## RBM39 (RNA binding motif protein 39) in Bos taurus

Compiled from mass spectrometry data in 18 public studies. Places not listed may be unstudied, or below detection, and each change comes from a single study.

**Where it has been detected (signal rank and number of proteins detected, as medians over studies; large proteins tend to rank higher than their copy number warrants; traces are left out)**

peripheral blood lymphocytes; rank 480 of 1900 (1 study)
blastocyst; rank 610 of 2200 (2 studies, 330 to 880)
cumulus cells; rank 630 of 2100 (1 study)
MDBK cells; rank 800 of 3100 (1 study)
MDBK cells (Bos taurus with Caprine alphaherpesvirus 1); rank 850 of 3100 (1 study)
endometrial epithelial cells; rank 680 of 1700 (1 study)
anterior pituitary; rank 1200 of 3800 (1 study)
rumen epithelium; rank 1100 of 3000 (1 study)
granulosa cells; rank 1400 of 4100 (1 study)
myoblasts; rank 1500 of 4800 (1 study)
testis; rank 1900 of 4400 (1 study)
submandibular gland; rank 1800 of 3100 (1 study)
kidney; rank 2400 of 5200 (1 study)
arcuate nucleus; rank 2600 of 4300 (1 study)

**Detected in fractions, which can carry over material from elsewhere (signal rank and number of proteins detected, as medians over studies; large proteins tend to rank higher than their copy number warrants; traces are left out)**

endometrium, decellularized extracellular matrix; rank 490 of 1900 (1 study)
rod outer segments, membranes; rank 750 of 2900 (1 study)

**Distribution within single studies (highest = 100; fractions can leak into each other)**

ovarian cortex decellularized extracellular matrix 100, endometrium decellularized extracellular matrix 82, ovarian medulla decellularized extracellular matrix 55, oviduct decellularized extracellular matrix 50

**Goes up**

blastocyst vs 8-12 cell stage [pools of 4 in vivo-developed embryos from Holstein donor cows]: 10x (n=4)

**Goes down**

estrous cycle day 8-12 vs day 5-7 [corpus luteum of German Fleckvieh dairy cows]: 1.9x (n=8)

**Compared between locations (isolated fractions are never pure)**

endometrium vs oviduct [Bos taurus decellularized extracellular matrix]: 1.6x higher (n=10)